**LOC107917168 (Glycine-rich protein 23-like) in Gossypium hirsutum [A0A1U8KMU2]**

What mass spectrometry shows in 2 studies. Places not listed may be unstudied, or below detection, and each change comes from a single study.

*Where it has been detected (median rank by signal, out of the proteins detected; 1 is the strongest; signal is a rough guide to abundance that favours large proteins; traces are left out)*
- mature pollen	no. 380 of 4400 (1 study)
- pollen	no. 190 of 810 (1 study)
- pollen, uninucleate microspore stage	no. 2600 of 4400 (1 study)
- pollen, binucleate microspore stage	no. 2700 of 4500 (1 study)